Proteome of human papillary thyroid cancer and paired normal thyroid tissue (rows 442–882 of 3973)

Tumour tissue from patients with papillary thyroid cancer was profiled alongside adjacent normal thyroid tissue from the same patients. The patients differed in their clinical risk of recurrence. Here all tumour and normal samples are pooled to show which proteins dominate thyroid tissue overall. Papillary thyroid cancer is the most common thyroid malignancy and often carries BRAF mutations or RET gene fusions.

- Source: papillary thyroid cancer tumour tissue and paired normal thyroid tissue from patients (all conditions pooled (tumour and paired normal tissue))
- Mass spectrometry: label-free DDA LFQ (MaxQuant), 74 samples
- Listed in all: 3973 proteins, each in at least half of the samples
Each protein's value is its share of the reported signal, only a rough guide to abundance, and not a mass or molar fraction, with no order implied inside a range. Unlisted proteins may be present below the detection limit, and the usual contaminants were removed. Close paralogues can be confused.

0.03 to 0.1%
- AHSG (Alpha-2-HS-glycoprotein) [P02765]
- ANXA11 (Annexin A11) [P50995]
- ANXA7 (Annexin A7) [P20073]
- ARCN1 (Coatomer subunit delta) [P48444]
- ARPC4 (Actin-related protein 2/3 complex subunit 4) [P59998]
- ATP5MF (ATP synthase F(0) complex subunit f, mitochondrial) [P56134]
- BASP1 (Brain acid soluble protein 1) [P80723]
- C4A (Complement C4-A) [P0C0L4]
- CAPN2 (Calpain-2 catalytic subunit) [P17655]
- CAPZB (F-actin-capping protein subunit beta) [P47756]
- COPB2 (Coatomer subunit beta') [P35606]
- COPG1 (Coatomer subunit gamma-1) [Q9Y678]
- CORO1A (Coronin-1A) [P31146]
- COX5B (Cytochrome c oxidase subunit 5B, mitochondrial) [P10606]
- CRIP2 (Cysteine-rich protein 2) [P52943]
- DDX1 (ATP-dependent RNA helicase DDX1) [Q92499]
- DLST (Dihydrolipoyllysine-residue succinyltransferase component of 2-oxoglutarate dehydrogenase complex, mitochondrial) [P36957]
- ECI1 (Enoyl-CoA delta isomerase 1, mitochondrial) [P42126]
- FKBP2 (Peptidyl-prolyl cis-trans isomerase FKBP2) [P26885]
- G6PD (Glucose-6-phosphate 1-dehydrogenase) [P11413]
- GPD2 (Glycerol-3-phosphate dehydrogenase, mitochondrial) [P43304]
- H2AZ2/H2AZ1 (Histone H2A.V) [Q71UI9]
- HBD (Hemoglobin subunit delta) [P02042]
- HNRNPH1 (Heterogeneous nuclear ribonucleoprotein H) [P31943]
- ITIH4 (Inter-alpha-trypsin inhibitor heavy chain H4) [Q14624]
- NIBAN2 (Protein Niban 2) [Q96TA1]
- NONO (Non-POU domain-containing octamer-binding protein) [Q15233]
- PARP1 (Poly [ADP-ribose] polymerase 1) [P09874]
- PCBP2 (Poly(rC)-binding protein 2) [Q15366]
- PDLIM1 (PDZ and LIM domain protein 1) [O00151]
- PFKP (ATP-dependent 6-phosphofructokinase, platelet type) [Q01813]
- PGAM2 (Phosphoglycerate mutase 2) [P15259]
- PGLS (6-phosphogluconolactonase) [O95336]
- PSMA2 (Proteasome subunit alpha type-2) [P25787]
- PURA (Transcriptional activator protein Pur-alpha) [Q00577]
- RAB5B (Ras-related protein Rab-5B) [P61020]
- RACK1 (Small ribosomal subunit protein RACK1) [P63244]
- RPL5 (Large ribosomal subunit protein uL18) [P46777]
- RPL8 (Large ribosomal subunit protein uL2) [P62917]
- SERPINB6 (Serpin B6) [P35237]
- SERPINF2 (Alpha-2-antiplasmin) [P08697]
- SLC25A3 (Solute carrier family 25 member 3) [Q00325]
- SOD3 (Extracellular superoxide dismutase [Cu-Zn]) [P08294]
- SQOR (Sulfide:quinone oxidoreductase, mitochondrial) [Q9Y6N5]
- TMT1A (Thiol S-methyltransferase TMT1A) [Q9H8H3]
- TOM1 (Target of Myb1 membrane trafficking protein) [O60784]
- TPM4 (Tropomyosin alpha-4 chain) [P67936]
- TPT1 (Translationally-controlled tumor protein) [P13693]

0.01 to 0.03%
- AARS1 (Alanine--tRNA ligase, cytoplasmic) [P49588]
- ABAT (4-aminobutyrate aminotransferase, mitochondrial) [P80404]
- ABRACL (Costars family protein ABRACL) [Q9P1F3]
- ACSF2 (Medium-chain acyl-CoA ligase ACSF2, mitochondrial) [Q96CM8]
- ACTR1A (Alpha-centractin) [P61163]
- ACTR1B (Beta-centractin) [P42025]
- ACTR2 (Actin-related protein 2) [P61160]
- ADD1 (Alpha-adducin) [P35611]
- ADH5 (Alcohol dehydrogenase class-3) [P11766]
- AEBP1 (Adipocyte enhancer-binding protein 1) [Q8IUX7]
- AFG3L2 (Mitochondrial inner membrane m-AAA protease component AFG3L2) [Q9Y4W6]
- AGT (Angiotensinogen) [P01019]
- AIFM1 (Apoptosis-inducing factor 1, mitochondrial) [O95831]
- AK3 (GTP:AMP phosphotransferase AK3, mitochondrial) [Q9UIJ7]
- AKAP12 (A-kinase anchor protein 12) [Q02952]
- AKR7A2 (Aflatoxin B1 aldehyde reductase member 2) [O43488]
- ALAD (Delta-aminolevulinic acid dehydratase) [P13716]
- ALDH2 (Aldehyde dehydrogenase, mitochondrial) [P05091]
- ALDH3A2 (Aldehyde dehydrogenase family 3 member A2) [P51648]
- ALDH6A1 (Methylmalonate-semialdehyde/malonate-semialdehyde dehydrogenase [acylating], mitochondrial) [Q02252]
- ANK1 (Ankyrin-1) [P16157]
- AOC3 (Amine oxidase [copper-containing] 3) [Q16853]
- AP2A1 (AP-2 complex subunit alpha-1) [O95782]
- AP2A2 (AP-2 complex subunit alpha-2) [O94973]
- AP2B1 (AP-2 complex subunit beta) [P63010]
- AP2M1 (AP-2 complex subunit mu) [Q96CW1]
- AP3D1 (AP-3 complex subunit delta-1) [O14617]
- APEH (Acylamino-acid-releasing enzyme) [P13798]
- APEX1 (DNA repair nuclease/redox regulator APEX1) [P27695]
- API5 (Apoptosis inhibitor 5) [Q9BZZ5]
- APOE (Apolipoprotein E) [P02649]
- APRT (Adenine phosphoribosyltransferase) [P07741]
- ARL8B (ADP-ribosylation factor-like protein 8B) [Q9NVJ2]
- ARPC1B (Actin-related protein 2/3 complex subunit 1B) [O15143]
- ASPN (Asporin) [Q9BXN1]
- ATP1B1 (Sodium/potassium-transporting ATPase subunit beta-1) [P05026]
- ATP2A2 (Sarcoplasmic/endoplasmic reticulum calcium ATPase 2) [P16615]
- ATP5F1D (ATP synthase F(1) complex subunit delta, mitochondrial) [P30049]
- ATP5IF1 (ATPase inhibitor, mitochondrial) [Q9UII2]
- ATP5PB (ATP synthase peripheral stalk subunit b, mitochondrial) [P24539]
- ATP5PD (ATP synthase peripheral stalk subunit d, mitochondrial) [O75947]
- ATP6V1B2 (V-type proton ATPase subunit B, brain isoform) [P21281]
- BANF1 (Barrier-to-autointegration factor) [O75531]
- BGN (Biglycan) [P21810]
- BLVRA (Biliverdin reductase A) [P53004]
- C1QBP (Complement component 1 Q subcomponent-binding protein, mitochondrial) [Q07021]
- C8A (Complement component C8 alpha chain) [P07357]
- C9 (Complement component C9) [P02748]
- CAPZA1 (F-actin-capping protein subunit alpha-1) [P52907]
- CAST (Calpastatin) [P20810]
- CCT4 (T-complex protein 1 subunit delta) [P50991]
- CD44 (CD44 antigen) [P16070]
- CDC42 (Cell division control protein 42 homolog) [P60953]
- CHCHD3 (MICOS complex subunit MIC19) [Q9NX63]
- CHID1 (Chitinase domain-containing protein 1) [Q9BWS9]
- CIRBP (Cold-inducible RNA-binding protein) [Q14011]
- CLEC3B (Tetranectin) [P05452]
- CLIC2 (Chloride intracellular channel protein 2) [O15247]
- CMPK1 (UMP-CMP kinase) [P30085]
- CNN3 (Calponin-3) [Q15417]
- COL15A1 (Collagen alpha-1(XV) chain) [P39059]
- COL2A1 (Collagen alpha-1(II) chain) [P02458]
- COL4A1 (Collagen alpha-1(IV) chain) [P02462]
- COL5A2 (Collagen alpha-2(V) chain) [P05997]
- COMT (Catechol O-methyltransferase) [P21964]
- CPNE1 (Copine-1) [Q99829]
- CPVL (Probable serine carboxypeptidase CPVL) [Q9H3G5]
- CRIP1 (Cysteine-rich protein 1) [P50238]
- CS (Citrate synthase, mitochondrial) [O75390]
- CSE1L (Exportin-2) [P55060]
- CTNND1 (Catenin delta-1) [O60716]
- CTSC (Dipeptidyl peptidase 1) [P53634]
- CTSZ (Cathepsin Z) [Q9UBR2]
- CYFIP1 (Cytoplasmic FMR1-interacting protein 1) [Q7L576]
- DARS1 (Aspartate--tRNA ligase, cytoplasmic) [P14868]
- DCTN1 (Dynactin subunit 1) [Q14203]
- DDAH1 (N(G),N(G)-dimethylarginine dimethylaminohydrolase 1) [O94760]
- DDX3X (ATP-dependent RNA helicase DDX3X) [O00571]
- DDX5 (Probable ATP-dependent RNA helicase DDX5) [P17844]
- DECR1 (2,4-dienoyl-CoA reductase [(3E)-enoyl-CoA-producing], mitochondrial) [Q16698]
- DES (Desmin) [P17661]
- DHRS7 (Dehydrogenase/reductase SDR family member 7) [Q9Y394]
- DHX15 (ATP-dependent RNA helicase DHX15) [O43143]
- DLAT (Dihydrolipoyllysine-residue acetyltransferase component of pyruvate dehydrogenase complex, mitochondrial) [P10515]
- DLD (Dihydrolipoyl dehydrogenase, mitochondrial) [P09622]
- DPP4 (Dipeptidyl peptidase 4) [P27487]
- DPP7 (Dipeptidyl peptidase 2) [Q9UHL4]
- DSTN (Destrin) [P60981]
- DYNC1I1 (Cytoplasmic dynein 1 intermediate chain 1) [O14576]
- EEA1 (Early endosome antigen 1) [Q15075]
- EEF1B2 (Elongation factor 1-beta) [P24534]
- EFTUD2 (116 kDa U5 small nuclear ribonucleoprotein component) [Q15029]
- EIF2S1 (Eukaryotic translation initiation factor 2 subunit 1) [P05198]
- EIF3A (Eukaryotic translation initiation factor 3 subunit A) [Q14152]
- EIF3B (Eukaryotic translation initiation factor 3 subunit B) [P55884]
- EIF3C/EIF3CL (Eukaryotic translation initiation factor 3 subunit C) [Q99613]
- EIF3L (Eukaryotic translation initiation factor 3 subunit L) [Q9Y262]
- ELAVL1 (ELAV-like protein 1) [Q15717]
- ELMO1 (Engulfment and cell motility protein 1) [Q92556]
- EML2 (Echinoderm microtubule-associated protein-like 2) [O95834]
- EML4 (Echinoderm microtubule-associated protein-like 4) [Q9HC35]
- ENOPH1 (Enolase-phosphatase E1) [Q9UHY7]
- EPB41L2 (Band 4.1-like protein 2) [O43491]
- EPCAM (Epithelial cell adhesion molecule) [P16422]
- EPPK1 (Epiplakin) [P58107]
- ERAP1 (Endoplasmic reticulum aminopeptidase 1) [Q9NZ08]
- ERGIC1 (Endoplasmic reticulum-Golgi intermediate compartment protein 1) [Q969X5]
- ERLIN2 (Erlin-2) [O94905]
- ERP44 (Endoplasmic reticulum resident protein 44) [Q9BS26]
- ESD (S-formylglutathione hydrolase) [P10768]
- ESYT1 (Extended synaptotagmin-1) [Q9BSJ8]
- ETFA (Electron transfer flavoprotein subunit alpha, mitochondrial) [P13804]
- F2 (Prothrombin) [P00734]
- FABP4 (Fatty acid-binding protein, adipocyte) [P15090]
- FABP5 (Fatty acid-binding protein 5) [Q01469]
- FBL (rRNA 2'-O-methyltransferase fibrillarin) [P22087]
- FBLN1 (Fibulin-1) [P23142]
- FERMT2 (Fermitin family homolog 2) [Q96AC1]
- FKBP3 (Peptidyl-prolyl cis-trans isomerase FKBP3) [Q00688]
- FKBP4 (Peptidyl-prolyl cis-trans isomerase FKBP4) [Q02790]
- FLOT2 (Flotillin-2) [Q14254]
- FSCN1 (Fascin) [Q16658]
- FTH1 (Ferritin heavy chain) [P02794]
- FTL (Ferritin light chain) [P02792]
- FUBP1 (Far upstream element-binding protein 1) [Q96AE4]
- FUCA1 (Tissue alpha-L-fucosidase) [P04066]
- GAA (Lysosomal alpha-glucosidase) [P10253]
- GALM (Galactose mutarotase) [Q96C23]
- GARS1 (Glycine--tRNA ligase) [P41250]
- GCN1 (Stalled ribosome sensor GCN1) [Q92616]
- GDI1 (Rab GDP dissociation inhibitor alpha) [P31150]
- GET3 (ATPase GET3) [O43681]
- GGT5 (Glutathione hydrolase 5 proenzyme) [P36269]
- GNPDA1 (Glucosamine-6-phosphate deaminase 1) [P46926]
- GOLGB1 (Golgin subfamily B member 1) [Q14789]
- GPX1 (Glutathione peroxidase 1) [P07203]
- GRHPR (Glyoxylate reductase/hydroxypyruvate reductase) [Q9UBQ7]
- GSR (Glutathione reductase, mitochondrial) [P00390]
- GSS (Glutathione synthetase) [P48637]
- GSTK1 (Glutathione S-transferase kappa 1) [Q9Y2Q3]
- GSTM2 (Glutathione S-transferase Mu 2) [P28161]
- GTF2I (General transcription factor II-I) [P78347]
- H1-5 (Histone H1.5) [P16401]
- H2BC21/H2BC11/H2BC3/… (Histone H2B type 2-E) [Q16778]
- HACD3 (Very-long-chain (3R)-3-hydroxyacyl-CoA dehydratase 3) [Q9P035]
- HBE1 (Hemoglobin subunit epsilon) [P02100]
- HDHD2 (Haloacid dehalogenase-like hydrolase domain-containing protein 2) [Q9H0R4]
- HECTD4 (Probable E3 ubiquitin-protein ligase HECTD4) [Q9Y4D8]
- HEXA (Beta-hexosaminidase subunit alpha) [P06865]
- HEXB (Beta-hexosaminidase subunit beta) [P07686]
- HIBCH (3-hydroxyisobutyryl-CoA hydrolase, mitochondrial) [Q6NVY1]
- HINT1 (Adenosine 5'-monophosphoramidase HINT1) [P49773]
- HINT2 (Adenosine 5'-monophosphoramidase HINT2) [Q9BX68]
- HLA-A (HLA class I histocompatibility antigen, A alpha chain) [P04439]
- HMGB2 (High mobility group protein B2) [P26583]
- HMGN2 (Non-histone chromosomal protein HMG-17) [P05204]
- HNRNPA0 (Heterogeneous nuclear ribonucleoprotein A0) [Q13151]
- HNRNPAB (Heterogeneous nuclear ribonucleoprotein A/B) [Q99729]
- HSD17B10 (3-hydroxyacyl-CoA dehydrogenase type-2) [Q99714]
- IARS1 (Isoleucine--tRNA ligase, cytoplasmic) [P41252]
- IARS2 (Isoleucine--tRNA ligase, mitochondrial) [Q9NSE4]
- IDH3A (Isocitrate dehydrogenase [NAD] subunit alpha, mitochondrial) [P50213]
- IGKC (Immunoglobulin kappa constant) [P01834]
- IGKV1-17 (Immunoglobulin kappa variable 1-17) [P01599]
- IGKV2-29/IGKV2D-29 (Immunoglobulin kappa variable 2-29) [A2NJV5]
- ILF2 (Interleukin enhancer-binding factor 2) [Q12905]
- IPO4 (Importin-4) [Q8TEX9]
- IPO5 (Importin-5) [O00410]
- IQGAP2 (Ras GTPase-activating-like protein IQGAP2) [Q13576]
- ITGA2 (Integrin alpha-2) [P17301]
- ITGAV (Integrin alpha-V) [P06756]
- ITGB1 (Integrin beta-1) [P05556]
- ITIH2 (Inter-alpha-trypsin inhibitor heavy chain H2) [P19823]
- IYD (Iodotyrosine deiodinase 1) [Q6PHW0]
- KCTD12 (BTB/POZ domain-containing protein KCTD12) [Q96CX2]
- KHSRP (Far upstream element-binding protein 2) [Q92945]
- KIF5B (Kinesin-1 heavy chain) [P33176]
- KPNB1 (Importin subunit beta-1) [Q14974]
- LAMP1 (Lysosome-associated membrane glycoprotein 1) [P11279]
- LARS1 (Leucine--tRNA ligase, cytoplasmic) [Q9P2J5]
- LASP1 (LIM and SH3 domain protein 1) [Q14847]
- LHPP (Phospholysine phosphohistidine inorganic pyrophosphate phosphatase) [Q9H008]
- LMAN1 (Protein ERGIC-53) [P49257]
- LMAN2 (Vesicular integral-membrane protein VIP36) [Q12907]
- LONP1 (Lon protease homolog, mitochondrial) [P36776]
- LRP1 (Prolow-density lipoprotein receptor-related protein 1) [Q07954]
- LRRC59 (Leucine-rich repeat-containing protein 59) [Q96AG4]
- LTBP2 (Latent-transforming growth factor beta-binding protein 2) [Q14767]
- MACF1 (Microtubule-actin cross-linking factor 1, isoforms 1/2/3/4/5) [Q9UPN3]
- MAP4 (Microtubule-associated protein 4) [P27816]
- MATR3 (Matrin-3) [P43243]
- MCCC2 (Methylcrotonoyl-CoA carboxylase beta chain, mitochondrial) [Q9HCC0]
- MECP2 (Methyl-CpG-binding protein 2) [P51608]
- MFAP4 (Microfibril-associated glycoprotein 4) [P55083]
- MGST1 (Microsomal glutathione S-transferase 1) [P10620]
- MLEC (Malectin) [Q14165]
- MPI (Mannose-6-phosphate isomerase) [P34949]
- MT1X (Metallothionein-1X) [P80297]
- MTHFD1 (C-1-tetrahydrofolate synthase, cytoplasmic) [P11586]
- MYL6 (Myosin light polypeptide 6) [P60660]
- MYLK (Myosin light chain kinase, smooth muscle) [Q15746]
- NAGK (N-acetyl-D-glucosamine kinase) [Q9UJ70]
- NAGLU (Alpha-N-acetylglucosaminidase) [P54802]
- NANS (N-acetylneuraminate-9-phosphate synthase) [Q9NR45]
- NAP1L4 (Nucleosome assembly protein 1-like 4) [Q99733]
- NARS1 (Asparagine--tRNA ligase, cytoplasmic) [O43776]
- NDRG1 (Protein NDRG1) [Q92597]
- NDUFS1 (NADH-ubiquinone oxidoreductase 75 kDa subunit, mitochondrial) [P28331]
- NDUFS3 (NADH dehydrogenase [ubiquinone] iron-sulfur protein 3, mitochondrial) [O75489]
- NIPSNAP1 (Protein NipSnap homolog 1) [Q9BPW8]
- NIPSNAP2 (Protein NipSnap homolog 2) [O75323]
- NME1 (Nucleoside diphosphate kinase A) [P15531]
- NPNT (Nephronectin) [Q6UXI9]
- NSF (Vesicle-fusing ATPase) [P46459]
- NUCB1 (Nucleobindin-1) [Q02818]
- NUTF2 (Nuclear transport factor 2) [P61970]
- OLA1 (Obg-like ATPase 1) [Q9NTK5]
- ORM1 (Alpha-1-acid glycoprotein 1) [P02763]
- OTUB1 (Ubiquitin thioesterase OTUB1) [Q96FW1]
- OXCT1 (Succinyl-CoA:3-ketoacid coenzyme A transferase 1, mitochondrial) [P55809]
- PABPC1 (Polyadenylate-binding protein 1) [P11940]
- PAFAH1B1 (Platelet-activating factor acetylhydrolase IB subunit beta) [P43034]
- PAFAH1B2 (Platelet-activating factor acetylhydrolase IB subunit alpha2) [P68402]
- PALLD (Palladin) [Q8WX93]
- PC (Pyruvate carboxylase, mitochondrial) [P11498]
- PCK2 (Phosphoenolpyruvate carboxykinase [GTP], mitochondrial) [Q16822]
- PDHA1 (Pyruvate dehydrogenase E1 component subunit alpha, somatic form, mitochondrial) [P08559]
- PDHB (Pyruvate dehydrogenase E1 component subunit beta, mitochondrial) [P11177]
- PDLIM5 (PDZ and LIM domain protein 5) [Q96HC4]
- PDXK (Pyridoxal kinase) [O00764]
- PFKM (ATP-dependent 6-phosphofructokinase, muscle type) [P08237]
- PGAM1 (Phosphoglycerate mutase 1) [P18669]
- PGM2 (Phosphopentomutase) [Q96G03]
- PGRMC2 (Membrane-associated progesterone receptor component 2) [O15173]
- PHGDH (D-3-phosphoglycerate dehydrogenase) [O43175]
- PKP3 (Plakophilin-3) [Q9Y446]
- PLD3 (5'-3' exonuclease PLD3) [Q8IV08]
- PLIN3 (Perilipin-3) [O60664]
- PML (Protein PML) [P29590]
- PNP (Purine nucleoside phosphorylase) [P00491]
- PPP1CA (Serine/threonine-protein phosphatase PP1-alpha catalytic subunit) [P62136]
- PPP1R7 (Protein phosphatase 1 regulatory subunit 7) [Q15435]
- PPP2CA/PPP2CB (Serine/threonine-protein phosphatase 2A catalytic subunit alpha isoform) [P67775]
- PRDX3 (Thioredoxin-dependent peroxide reductase, mitochondrial) [P30048]
- PRKAA1 (5'-AMP-activated protein kinase catalytic subunit alpha-1) [Q13131]
- PRKAR2A (cAMP-dependent protein kinase type II-alpha regulatory subunit) [P13861]
- PRPF19 (Pre-mRNA-processing factor 19) [Q9UMS4]
- PRPF8 (Pre-mRNA-processing-splicing factor 8) [Q6P2Q9]
- PRSS8 (Prostasin) [Q16651]
- PSMA1 (Proteasome subunit alpha type-1) [P25786]
- PSMA3 (Proteasome subunit alpha type-3) [P25788]
- PSMA6 (Proteasome subunit alpha type-6) [P60900]
- PSMA7 (Proteasome subunit alpha type-7) [O14818]
- PSMB2 (Proteasome subunit beta type-2) [P49721]
- PSMB4 (Proteasome subunit beta type-4) [P28070]
- PSMB6 (Proteasome subunit beta type-6) [P28072]
- PSMC2 (26S proteasome regulatory subunit 7) [P35998]
- PSMC4 (26S proteasome regulatory subunit 6B) [P43686]
- PSMC5 (26S proteasome regulatory subunit 8) [P62195]
- PSMD1 (26S proteasome non-ATPase regulatory subunit 1) [Q99460]
- PSMD11 (26S proteasome non-ATPase regulatory subunit 11) [O00231]
- PSMD13 (26S proteasome non-ATPase regulatory subunit 13) [Q9UNM6]
- PSMD2 (26S proteasome non-ATPase regulatory subunit 2) [Q13200]
- PSMD3 (26S proteasome non-ATPase regulatory subunit 3) [O43242]
- PSMD7 (26S proteasome non-ATPase regulatory subunit 7) [P51665]
- PTGR1 (Prostaglandin reductase 1) [Q14914]
- PTMS (Parathymosin) [P20962]
- PTPA (Serine/threonine-protein phosphatase 2A activator) [Q15257]
- PTPN6 (Tyrosine-protein phosphatase non-receptor type 6) [P29350]
- PTPRG (Receptor-type tyrosine-protein phosphatase gamma) [P23470]
- PYGM (Glycogen phosphorylase, muscle form) [P11217]
- RAB10 (Ras-related protein Rab-10) [P61026]
- RAB14 (Ras-related protein Rab-14) [P61106]
- RAB1A (Ras-related protein Rab-1A) [P62820]
- RAB2A/RAB2B (Ras-related protein Rab-2A) [P61019]
- RAB5C (Ras-related protein Rab-5C) [P51148]
- RAD23B (UV excision repair protein RAD23 homolog B) [P54727]
- RALY (RNA-binding protein Raly) [Q9UKM9]
- RARS1 (Arginine--tRNA ligase, cytoplasmic) [P54136]
- RBBP4 (Histone-binding protein RBBP4) [Q09028]
- RCN1 (Reticulocalbin-1) [Q15293]
- RNH1 (Ribonuclease inhibitor) [P13489]
- RPL10 (Large ribosomal subunit protein uL16) [P27635]
- RPL11 (Large ribosomal subunit protein uL5) [P62913]
- RPL15 (Large ribosomal subunit protein eL15) [P61313]
- RPL17 (Large ribosomal subunit protein uL22) [P18621]
- RPL18 (Large ribosomal subunit protein eL18) [Q07020]
- RPL19 (Large ribosomal subunit protein eL19) [P84098]
- RPL22 (Large ribosomal subunit protein eL22) [P35268]
- RPL23 (Large ribosomal subunit protein uL14) [P62829]
- RPL24 (Large ribosomal subunit protein eL24) [P83731]
- RPL26 (Large ribosomal subunit protein uL24) [P61254]
- RPL27A (Large ribosomal subunit protein uL15) [P46776]
- RPL28 (Large ribosomal subunit protein eL28) [P46779]
- RPL34 (Large ribosomal subunit protein eL34) [P49207]
- RPL35 (Large ribosomal subunit protein uL29) [P42766]
- RPL37A (Large ribosomal subunit protein eL43) [P61513]
- RPL7 (Large ribosomal subunit protein uL30) [P18124]
- RPS12 (Small ribosomal subunit protein eS12) [P25398]
- RPS14 (Small ribosomal subunit protein uS11) [P62263]
- RPS18 (Small ribosomal subunit protein uS13) [P62269]
- RPS24 (Small ribosomal subunit protein eS24) [P62847]
- RPS25 (Small ribosomal subunit protein eS25) [P62851]
- RPS28 (Small ribosomal subunit protein eS28) [P62857]
- RPS3A (Small ribosomal subunit protein eS1) [P61247]
- RPS8 (Small ribosomal subunit protein eS8) [P62241]
- RTCB (RNA-splicing ligase RtcB homolog) [Q9Y3I0]
- RTRAF (RNA transcription, translation and transport factor protein) [Q9Y224]
- RUVBL1 (RuvB-like 1) [Q9Y265]
- S100A10 (Protein S100-A10) [P60903]
- S100A13 (Protein S100-A13) [Q99584]
- S100A8 (Protein S100-A8) [P05109]
- S100A9 (Protein S100-A9) [P06702]
- SAR1A (Small COPII coat GTPase SAR1A) [Q9NR31]
- SARS1 (Serine--tRNA ligase, cytoplasmic) [P49591]
- SCARB2 (Lysosome membrane protein 2) [Q14108]
- SDHA (Succinate dehydrogenase [ubiquinone] flavoprotein subunit, mitochondrial) [P31040]
- SDHB (Succinate dehydrogenase [ubiquinone] iron-sulfur subunit, mitochondrial) [P21912]
- SEC22B (Vesicle-trafficking protein SEC22b) [O75396]
- SEC23A (Protein transport protein Sec23A) [Q15436]
- SEC31A (Protein transport protein Sec31A) [O94979]
- SEPTIN11 (Septin-11) [Q9NVA2]
- SEPTIN7 (Septin-7) [Q16181]
- SEPTIN9 (Septin-9) [Q9UHD8]
- SERPINA4 (Kallistatin) [P29622]
- SERPIND1 (Heparin cofactor 2) [P05546]
- SERPING1 (Plasma protease C1 inhibitor) [P05155]
- SET/SETSIP (Protein SET) [Q01105]
- SF3B1 (Splicing factor 3B subunit 1) [O75533]
- SF3B2 (Splicing factor 3B subunit 2) [Q13435]
- SF3B3 (Splicing factor 3B subunit 3) [Q15393]
- SH3BGRL3 (SH3 domain-binding glutamic acid-rich-like protein 3) [Q9H299]
- SIAE (Sialate O-acetylesterase) [Q9HAT2]
- SLC20A2 (Sodium-dependent phosphate transporter 2) [Q08357]
- SLC25A1 (Tricarboxylate transport protein, mitochondrial) [P53007]
- SLC25A11 (Mitochondrial 2-oxoglutarate/malate carrier protein) [Q02978]
- SLC25A12 (Electrogenic aspartate/glutamate antiporter SLC25A12, mitochondrial) [O75746]
- SLC25A13 (Electrogenic aspartate/glutamate antiporter SLC25A13, mitochondrial) [Q9UJS0]
- SLC25A24 (Mitochondrial adenyl nucleotide antiporter SLC25A24) [Q6NUK1]
- SLC25A6 (ADP/ATP translocase 3) [P12236]
- SNRNP200 (U5 small nuclear ribonucleoprotein 200 kDa helicase) [O75643]
- SNRPD2 (Small nuclear ribonucleoprotein Sm D2) [P62316]
- SNRPD3 (Small nuclear ribonucleoprotein Sm D3) [P62318]
- SNRPE (Small nuclear ribonucleoprotein E) [P62304]
- SNX1 (Sorting nexin-1) [Q13596]
- SOD1 (Superoxide dismutase [Cu-Zn]) [P00441]
- SRI (Sorcin) [P30626]
- SRSF1 (Serine/arginine-rich splicing factor 1) [Q07955]
- SRSF3 (Serine/arginine-rich splicing factor 3) [P84103]
- SSBP1 (Single-stranded DNA-binding protein, mitochondrial) [Q04837]
- SSR4 (Translocon-associated protein subunit delta) [P51571]
- ST13/ST13P4/ST13P5 (Hsc70-interacting protein) [P50502]
- STAT1 (Signal transducer and activator of transcription 1-alpha/beta) [P42224]
- STAT3 (Signal transducer and activator of transcription 3) [P40763]
- STOM (Stomatin) [P27105]
- STRN4 (Striatin-4) [Q9NRL3]
- STT3A (Dolichyl-diphosphooligosaccharide--protein glycosyltransferase subunit STT3A) [P46977]
- SUB1 (Activated RNA polymerase II transcriptional coactivator p15) [P53999]
- SUCLA2 (Succinate--CoA ligase [ADP-forming] subunit beta, mitochondrial) [Q9P2R7]
- SUCLG1 (Succinate--CoA ligase [ADP/GDP-forming] subunit alpha, mitochondrial) [P53597]
- SULT1A1/SULT1A2 (Sulfotransferase 1A1) [P50225]
- SUMF2 (Inactive C-alpha-formylglycine-generating enzyme 2) [Q8NBJ7]
- SUMO4 (Small ubiquitin-related modifier 4) [Q6EEV6]
- TACC2 (Transforming acidic coiled-coil-containing protein 2) [O95359]
- TES (Testin) [Q9UGI8]
- TFG (Protein TFG) [Q92734]
- TFRC (Transferrin receptor protein 1) [P02786]
- THBS1 (Thrombospondin-1) [P07996]
- THY1 (Thy-1 membrane glycoprotein) [P04216]
- TMED4 (Transmembrane emp24 domain-containing protein 4) [Q7Z7H5]
- TMED9 (Transmembrane emp24 domain-containing protein 9) [Q9BVK6]
- TMEM109 (Voltage-gated monoatomic cation channel TMEM109) [Q9BVC6]
- TPM1 (Tropomyosin alpha-1 chain) [P09493]
- TPR (Nucleoprotein TPR) [P12270]
- TUBB2A (Tubulin beta-2A chain) [Q13885]
- TYMP (Thymidine phosphorylase) [P19971]
- U2AF2 (Splicing factor U2AF 65 kDa subunit) [P26368]
- UBE2L3/UBE2L5 (Ubiquitin-conjugating enzyme E2 L3) [P68036]
- UFL1 (E3 UFM1-protein ligase 1) [O94874]
- UGP2 (UTP--glucose-1-phosphate uridylyltransferase) [Q16851]
- UQCRC1 (Cytochrome b-c1 complex subunit 1, mitochondrial) [P31930]
- UQCRC2 (Cytochrome b-c1 complex subunit 2, mitochondrial) [P22695]
- USO1 (General vesicular transport factor p115) [O60763]
- USP14 (Ubiquitin carboxyl-terminal hydrolase 14) [P54578]
- VARS1 (Valine--tRNA ligase) [P26640]
- VCAN (Versican core protein) [P13611]
- VDAC3 (Non-selective voltage-gated ion channel VDAC3) [Q9Y277]
- VPS29 (Vacuolar protein sorting-associated protein 29) [Q9UBQ0]
- VWA1 (von Willebrand factor A domain-containing protein 1) [Q6PCB0]
- XPO1 (Exportin-1) [O14980]
- YARS1 (Tyrosine--tRNA ligase, cytoplasmic) [P54577]
- YWHAG (14-3-3 protein gamma) [P61981]
- YWHAH (14-3-3 protein eta) [Q04917]